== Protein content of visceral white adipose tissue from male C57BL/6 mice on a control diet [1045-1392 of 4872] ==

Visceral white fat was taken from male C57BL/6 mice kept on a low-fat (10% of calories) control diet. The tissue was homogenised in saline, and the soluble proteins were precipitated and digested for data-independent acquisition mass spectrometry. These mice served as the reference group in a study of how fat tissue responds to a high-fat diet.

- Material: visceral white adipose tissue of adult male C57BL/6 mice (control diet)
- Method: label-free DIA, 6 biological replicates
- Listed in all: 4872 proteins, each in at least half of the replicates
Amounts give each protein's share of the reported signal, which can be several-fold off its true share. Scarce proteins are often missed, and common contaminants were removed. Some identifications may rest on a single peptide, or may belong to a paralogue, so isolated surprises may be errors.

- Pdcd6ip [Q9WU78] — 120 ppm
- Hnrnpf [Q9Z2X1] — 120 ppm
- Kdm1a [Q6ZQ88] — 120 ppm
- Atp5mg [Q9CPQ8] — 120 ppm
- P01638 – Ig kappa chain V-V region L6 — 120 ppm
- Fbp1 [Q9QXD6] — 120 ppm
- Rbbp4 [Q60972] — 120 ppm
- Aifm1 [Q9Z0X1] — 120 ppm
- Serpind1 [P49182] — 120 ppm
- Naga [Q9QWR8] — 120 ppm
- Ilk [O55222] — 120 ppm
- Ddah2 [Q99LD8] — 120 ppm
- Mrtfb [P59759] — 120 ppm, found in 5 of 6
- Pmm2 [Q9Z2M7] — 120 ppm
- Prep [Q9QUR6] — 120 ppm
- Trappc4 [Q9ES56] — 120 ppm
- Sfxn3 [Q91V61] — 120 ppm
- Nipsnap2 [O55126] — 120 ppm
- Npepps [Q11011] — 120 ppm
- Hagh [Q99KB8] — 120 ppm
- Ppp1ca [P62137] — 120 ppm
- Kpnb1 [P70168] — 120 ppm
- Rhoa [Q9QUI0] — 120 ppm
- Fmo5 [P97872] — 120 ppm
- Add3 [Q9QYB5] — 120 ppm
- Lrrc59 [Q922Q8] — 120 ppm
- Lmnb1 [P14733] — 120 ppm
- Rpl36a [P83882] — 120 ppm
- Coro1c [Q9WUM4] — 120 ppm
- Acad8 [Q9D7B6] — 120 ppm
- Alox15 [P39654] — 120 ppm
- Epb41l3 [Q9WV92] — 120 ppm
- Mat2b [Q99LB6] — 120 ppm
- Vps29 [Q9QZ88] — 120 ppm
- Gm2a [Q60648] — 120 ppm
- Serpina3n [Q91WP6] — 120 ppm
- Ttc38 [A3KMP2] — 120 ppm
- Hmgb1 [P63158] — 120 ppm
- Vps4b [P46467] — 120 ppm
- Bag6 [Q9Z1R2] — 120 ppm
- Psmb8 [P28063] — 120 ppm
- Scd1 [P13516] — 120 ppm
- Otub1 [Q7TQI3] — 120 ppm
- Atp5me [Q06185] — 120 ppm
- Rpl18a [P62717] — 120 ppm
- Ptbp1 [P17225] — 120 ppm
- Ttll12 [Q3UDE2] — 120 ppm
- Rpl19 [P84099] — 120 ppm
- Fkbp9 [Q9Z247] — 120 ppm
- Hdhd2 [Q3UGR5] — 120 ppm
- Rock2 [P70336] — 120 ppm
- Lyn [P25911] — 120 ppm
- Ecsit [Q9QZH6] — 120 ppm
- Lactb2 [Q99KR3] — 120 ppm
- Erp44 [Q9D1Q6] — 110 ppm
- Aox3 [G3X982] — 110 ppm
- Actbl2 [Q8BFZ3] — 110 ppm
- Cse1l [Q9ERK4] — 110 ppm
- Zyx [Q62523] — 110 ppm
- Vma21 [Q78T54] — 110 ppm, found in 5 of 6
- Hspa4l [P48722] — 110 ppm
- Eif5 [P59325] — 110 ppm
- Dad1 [P61804] — 110 ppm
- Folh1 [O35409] — 110 ppm
- Sec23a [Q01405] — 110 ppm
- Eif3k [Q9DBZ5] — 110 ppm
- Anxa7 [Q07076] — 110 ppm
- Bphl [Q8R164] — 110 ppm
- Pgm5 [Q8BZF8] — 110 ppm
- Mylk [Q6PDN3] — 110 ppm
- Iars1 [Q8BU30] — 110 ppm
- Ebp [P70245] — 110 ppm
- Atl2 [Q6PA06] — 110 ppm
- Stt3a [P46978] — 110 ppm
- Hnrnpa3 [Q8BG05] — 110 ppm
- Prmt5 [Q8CIG8] — 110 ppm
- Cct6a [P80317] — 110 ppm
- Tmx3 [Q8BXZ1] — 110 ppm
- Snx5 [Q9D8U8] — 110 ppm
- Smim1 [P0C8K7] — 110 ppm
- Plp2 [Q9R1Q7] — 110 ppm
- Slc22a3 [Q9WTW5] — 110 ppm
- Psmb7 [P70195] — 110 ppm
- Ufd1 [P70362] — 110 ppm
- Ahsa1 [Q8BK64] — 110 ppm
- Ptms [Q9D0J8] — 110 ppm
- Mitd1 [Q8VDV8] — 110 ppm, found in 5 of 6
- Apool [Q78IK4] — 110 ppm
- Ube2d2 [P62838] — 110 ppm
- Mon1b [Q8BMQ8] — 110 ppm
- Sntb2 [Q61235] — 110 ppm
- Col5a1 [O88207] — 110 ppm
- Itih5 [Q8BJD1] — 110 ppm
- Dpm1 [O70152] — 110 ppm
- Nln [Q91YP2] — 110 ppm
- Sec11a [Q9R0P6] — 110 ppm
- Tpp1 [O89023] — 110 ppm
- Efemp1 [Q8BPB5] — 110 ppm
- Steap3 [Q8CI59] — 110 ppm
- Usp9x [P70398] — 110 ppm
- Gpld1 [O70362] — 110 ppm
- Lamp2 [P17047] — 110 ppm
- Agpat3 [Q9D517] — 110 ppm
- Lman1 [Q9D0F3] — 110 ppm
- Crk [Q64010] — 110 ppm
- Gss [P51855] — 110 ppm
- Rin3 [P59729] — 110 ppm
- Rala [P63321] — 110 ppm
- Wipi2 [Q80W47] — 110 ppm
- Rap2a [Q80ZJ1] — 110 ppm
- Ndufs3 [Q9DCT2] — 110 ppm
- Ap1m1 [P35585] — 110 ppm
- Lgals3bp [Q07797] — 110 ppm
- Got1 [P05201] — 110 ppm
- Fitm2 [P59266] — 110 ppm
- Rpl24 [Q8BP67] — 110 ppm
- Ecm1 [Q61508] — 110 ppm
- Psmd5 [Q8BJY1] — 110 ppm
- Prps1 [Q9D7G0] — 110 ppm
- Srsf1 [Q6PDM2] — 110 ppm
- Gstt2 [Q61133] — 110 ppm
- Krt8 [P11679] — 110 ppm
- Ldhc [P00342] — 110 ppm
- Igf2bp2 [Q5SF07] — 110 ppm
- Acot7 [Q91V12] — 110 ppm
- Ndufa8 [Q9DCJ5] — 110 ppm
- Nit2 [Q9JHW2] — 110 ppm
- Rps23 [P62267] — 100 ppm, found in 4 of 6
- Lonp1 [Q8CGK3] — 100 ppm
- Ly6c1 [P0CW02] — 100 ppm
- Matn4 [O89029] — 100 ppm
- Psmc2 [P46471] — 100 ppm
- Pdlim5 [Q8CI51] — 100 ppm
- Pnpo [Q91XF0] — 100 ppm
- Fubp1 [Q91WJ8] — 100 ppm
- Plpbp [Q9Z2Y8] — 100 ppm
- Pak2 [Q8CIN4] — 100 ppm
- Serping1 [P97290] — 100 ppm
- Hbb-bh1 [P04444] — 100 ppm
- Ggt5 [Q9Z2A9] — 100 ppm
- Rpl28 [P41105] — 100 ppm
- Ndufs4 [Q9CXZ1] — 100 ppm
- Magt1 [Q9CQY5] — 100 ppm
- Psmd1 [Q3TXS7] — 100 ppm
- Gnaq [P21279] — 100 ppm
- Rbm3 [O89086] — 100 ppm
- Ubqln1 [Q8R317] — 100 ppm
- Atl1 [Q8BH66] — 100 ppm
- Sec61a1 [P61620] — 100 ppm
- Oxsr1 [Q6P9R2] — 100 ppm
- Cox6a1 [P43024] — 100 ppm
- Timm50 [Q9D880] — 100 ppm
- Mical3 [Q8CJ19] — 100 ppm, found in 5 of 6
- Fmod [P50608] — 100 ppm
- Clybl [Q8R4N0] — 100 ppm
- Pcbd1 [P61458] — 100 ppm
- Thbd [P15306] — 100 ppm
- Nudt5 [Q9JKX6] — 100 ppm
- Ssr1 [Q9CY50] — 100 ppm
- Hnrnpl [Q8R081] — 100 ppm
- Pon1 [P52430] — 100 ppm
- Ppic [P30412] — 100 ppm
- Mmd [Q9CQY7] — 100 ppm
- Ak1 [Q9R0Y5] — 100 ppm
- Postn [Q62009] — 100 ppm
- Apeh [Q8R146] — 100 ppm
- Eif3i [Q9QZD9] — 100 ppm
- Fgf1 [P61148] — 100 ppm
- Acy3 [Q91XE4] — 100 ppm
- Tmed5 [Q9CXE7] — 100 ppm
- Slc25a13 [Q9QXX4] — 100 ppm
- Rab3gap2 [Q8BMG7] — 100 ppm
- Eif3b [Q8JZQ9] — 100 ppm
- Ckm [P07310] — 100 ppm
- Palmd [Q9JHU2] — 100 ppm
- Gfus [P23591] — 100 ppm
- Psmd6 [Q99JI4] — 100 ppm
- Plpp3 [Q99JY8] — 100 ppm
- Ces2e [Q8BK48] — 99 ppm
- Sult1e1 [P49891] — 99 ppm
- Dgat1 [Q9Z2A7] — 99 ppm
- Wasf2 [Q8BH43] — 99 ppm
- Hdgfl2 [Q3UMU9] — 99 ppm
- Ptges3l [Q9D9A7] — 99 ppm, found in 5 of 6
- Arl6ip1 [Q9JKW0] — 99 ppm
- Gspt1 [Q8R050] — 99 ppm
- Rmdn3 [Q3UJU9] — 99 ppm
- Ttn [A2ASS6] — 98 ppm
- Ap3m1 [Q9JKC8] — 98 ppm
- Cnpy2 [Q9QXT0] — 98 ppm
- Septin9 [Q80UG5] — 98 ppm
- Dctn1 [O08788] — 98 ppm
- Xpnpep1 [Q6P1B1] — 98 ppm
- Fbxo45 [Q8K3B1] — 98 ppm
- Psmc6 [P62334] — 98 ppm
- Akr7a2 [Q8CG76] — 97 ppm
- Scarb1 [Q61009] — 97 ppm
- Gamt [O35969] — 97 ppm
- Mia2 [Q91ZV0] — 97 ppm
- Ifitm3 [Q9CQW9] — 97 ppm
- Acad9 [Q8JZN5] — 97 ppm
- Rhog [P84096] — 97 ppm
- Rab21 [P35282] — 97 ppm
- Vkorc1 [Q9CRC0] — 96 ppm
- Tmod1 [P49813] — 96 ppm
- Pmpcb [Q9CXT8] — 96 ppm
- H2az1/H2az2 [P0C0S6] — 96 ppm
- Sh3glb1 [Q9JK48] — 96 ppm
- Gys1 [Q9Z1E4] — 95 ppm
- Syngr2 [O55101] — 95 ppm
- Cuta [Q9CQ89] — 95 ppm
- Mlec [Q6ZQI3] — 95 ppm
- Galk2 [Q68FH4] — 95 ppm
- Denr [Q9CQJ6] — 95 ppm
- P01644 – Ig kappa chain V-V region HP R16.7 — 95 ppm
- Ufc1 [Q9CR09] — 95 ppm
- Tpd52l2 [Q9CYZ2] — 95 ppm
- Srsf4 [Q8VE97] — 95 ppm
- Atp6v0d1 [P51863] — 94 ppm
- Psma2 [P49722] — 94 ppm
- Elavl1 [P70372] — 94 ppm
- Spcs2 [Q9CYN2] — 94 ppm
- Psmc1 [P62192] — 94 ppm
- Tmem168 [Q91VX9] — 94 ppm, found in 5 of 6
- Ilf2 [Q9CXY6] — 94 ppm
- Ppp2r2a [Q6P1F6] — 94 ppm
- Snx9 [Q91VH2] — 94 ppm
- Stat1 [P42225] — 94 ppm
- Sec22b [O08547] — 94 ppm
- Fads3 [Q9JJE7] — 94 ppm
- Tm9sf3 [Q9ET30] — 94 ppm
- Atp5pb [Q9CQQ7] — 93 ppm
- Mesd [Q9ERE7] — 93 ppm
- Sec62 [Q8BU14] — 93 ppm
- Surf4 [Q64310] — 93 ppm
- Sgta [Q8BJU0] — 93 ppm
- Ndufb1 [P0DN34] — 93 ppm
- Arl6ip5 [Q8R5J9] — 93 ppm
- Napa [Q9DB05] — 93 ppm
- Pts [Q9R1Z7] — 93 ppm
- Tmem11 [Q8BK08] — 93 ppm
- Rpl7 [P14148] — 93 ppm
- Cops2 [P61202] — 93 ppm
- Cdh13 [Q9WTR5] — 93 ppm
- Lrrn4 [P59383] — 93 ppm
- Spink1 [P09036] — 92 ppm, found in 3 of 6
- Naxd [Q9CZ42] — 92 ppm
- Cspg4 [Q8VHY0] — 92 ppm
- Ndufb10 [Q9DCS9] — 92 ppm
- Rraga [Q80X95] — 92 ppm
- Cyp4b1 [Q64462] — 92 ppm
- Actr1b [Q8R5C5] — 92 ppm
- Pakap [O54931] — 92 ppm
- Trarg1 [Q8C838] — 92 ppm
- Gnas [P63094] — 91 ppm
- Lpp [Q8BFW7] — 91 ppm
- Sdhc [Q9CZB0] — 91 ppm
- Rps24 [P62849] — 91 ppm
- Septin11 [Q8C1B7] — 91 ppm
- Csrp1 [P97315] — 91 ppm
- Pck2 [Q8BH04] — 91 ppm
- Cast [P51125] — 91 ppm
- Rpl13a [P19253] — 91 ppm
- Lama2 [Q60675] — 91 ppm
- Txndc12 [Q9CQU0] — 90 ppm
- Endod1 [Q8C522] — 90 ppm
- P01864 – Ig gamma-2A chain C region secreted form — 90 ppm
- Adhfe1 [Q8R0N6] — 90 ppm
- C8a [Q8K182] — 90 ppm
- Nsun6 [Q7TS68] — 90 ppm, found in 5 of 6
- Ptges [Q9JM51] — 90 ppm
- Plec [Q9QXS1] — 90 ppm
- Uap1l1 [Q3TW96] — 90 ppm
- Glod4 [Q9CPV4] — 90 ppm
- Rars1 [Q9D0I9] — 89 ppm
- Nedd8 [P29595] — 89 ppm
- Htra2 [Q9JIY5] — 89 ppm
- Rpl10 [Q6ZWV3] — 89 ppm
- Eif4a2 [P10630] — 89 ppm
- Atp6v0a1 [Q9Z1G4] — 89 ppm
- Upf1 [Q9EPU0] — 89 ppm
- Gps1 [Q99LD4] — 89 ppm
- S100a4 [P07091] — 89 ppm
- Trappc3 [O55013] — 89 ppm
- Itih1 [Q61702] — 89 ppm
- F11r [O88792] — 89 ppm
- Ndufa9 [Q9DC69] — 89 ppm
- Eif3a [P23116] — 89 ppm
- Colgalt1 [Q8K297] — 89 ppm
- Uqcrq [Q9CQ69] — 89 ppm
- Tmco1 [Q921L3] — 88 ppm
- Napg [Q9CWZ7] — 88 ppm
- Gphn [Q8BUV3] — 88 ppm
- Prg2 [Q61878] — 88 ppm
- Hras [Q61411] — 88 ppm
- Actn3 [O88990] — 88 ppm, found in 5 of 6
- Ncstn [P57716] — 88 ppm
- Adrm1 [Q9JKV1] — 88 ppm
- Abce1 [P61222] — 88 ppm
- Thy1 [P01831] — 87 ppm
- Ergic1 [Q9DC16] — 87 ppm
- Stom [P54116] — 87 ppm
- Fxyd1 [Q9Z239] — 87 ppm
- Abcd3 [P55096] — 87 ppm
- Appl1 [Q8K3H0] — 87 ppm
- Nutf2 [P61971] — 86 ppm
- Apoc3 [P33622] — 86 ppm
- Rpl38 [Q9JJI8] — 86 ppm
- Ndufb6 [Q3UIU2] — 86 ppm
- Tkfc [Q8VC30] — 86 ppm
- Pdgfrb [P05622] — 86 ppm
- Eif6 [O55135] — 86 ppm
- Suox [Q8R086] — 86 ppm
- Reep5 [Q60870] — 85 ppm
- Erh [P84089] — 85 ppm
- Pgp [Q8CHP8] — 85 ppm
- Ipo5 [Q8BKC5] — 85 ppm
- Selenof [Q9ERR7] — 85 ppm
- Serbp1 [Q9CY58] — 85 ppm
- U2af2 [P26369] — 84 ppm
- Tmem33 [Q9CR67] — 84 ppm
- Aldh3a2 [P47740] — 84 ppm
- Ap1g1 [P22892] — 84 ppm
- Epg5 [Q80TA9] — 84 ppm, found in 5 of 6
- Rps27 [Q6ZWU9] — 84 ppm
- Npepl1 [Q6NSR8] — 83 ppm
- Tlr13 [Q6R5N8] — 83 ppm
- Rpl26 [P61255] — 83 ppm
- Tnks1bp1 [P58871] — 83 ppm
- Lpin2 [Q99PI5] — 83 ppm, found in 5 of 6
- Atad3a [Q925I1] — 83 ppm
- Eps15 [P42567] — 83 ppm
- Lars1 [Q8BMJ2] — 83 ppm
- Acot13 [Q9CQR4] — 83 ppm, found in 5 of 6
- Lpin1 [Q91ZP3] — 83 ppm
- Hnrnpdl [Q9Z130] — 83 ppm
- Tut7 [Q5BLK4] — 83 ppm
- Ostf1 [Q62422] — 83 ppm
- Pgm2 [Q7TSV4] — 83 ppm
- Atp5mk [Q78IK2] — 82 ppm
- Nap1l4 [Q78ZA7] — 82 ppm
- Sephs2 [P97364] — 82 ppm
- Mtnd1 [P03888] — 82 ppm
- Skp1 [Q9WTX5] — 82 ppm
- Slc25a22 [Q9D6M3] — 82 ppm
- Ruvbl2 [Q9WTM5] — 82 ppm
- Sts [P50427] — 82 ppm
- Tram1 [Q91V04] — 82 ppm